## Escherichia coli glnG (DNA-binding transcriptional regulator NtrC) [P0AFB8]

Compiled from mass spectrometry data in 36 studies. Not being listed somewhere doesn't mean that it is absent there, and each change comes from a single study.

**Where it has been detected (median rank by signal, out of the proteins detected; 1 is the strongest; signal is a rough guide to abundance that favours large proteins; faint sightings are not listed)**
* biofilm  no. 900 of 2400 (1 study)
* cultured cells  no. 1000 of 2100 (33 studies, middle half 790 to 1300)
* cultured cells (Escherichia coli with Escherichia virus T7)  no. 1500 of 2700 (1 study)

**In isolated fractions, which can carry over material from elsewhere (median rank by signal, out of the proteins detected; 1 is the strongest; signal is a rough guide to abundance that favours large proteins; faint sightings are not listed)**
* cultured cells, protein aggregates  no. 55 of 2400 (1 study)
* cultured cells, membrane vesicles  no. 450 of 1500 (1 study)

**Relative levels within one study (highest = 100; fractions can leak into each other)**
* fractions of cultured cells: membrane vesicles 100, membrane vesicles, gradient fraction 8 95, membrane vesicles, gradient fraction 10 82, membrane vesicles, gradient fraction 11 75, down to membrane vesicles, gradient fraction 4 53

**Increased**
* exponential phase vs lag phase [Escherichia coli K-12 DH5α cells grown in M9LB medium]: 1.3x (n=3)
* early stationary phase vs exponential phase [OOPS interphase (protein-RNA adducts) from UV-cross-linked Escherichia coli K-12 DH5α cells grown in M9LB medium]: 1.6x (n=3)

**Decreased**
* human serum vs RPMI medium, 2 h [Escherichia coli clinical strain MS14384 cells]: 1.5x (n=6)
* human serum vs RPMI medium, 2 h [Escherichia coli clinical strain MS14387 cells]: 1.5x (n=6)
* aerobic vs anaerobic growth, wild type [uropathogenic Escherichia coli CFT073 cells grown in MOPS glucose minimal medium]: 1.8x (n=3)
* 90 min outgrowth vs stationary phase (0 min) [Escherichia coli K-12 cells growing in LB]: 4.4x (n=2)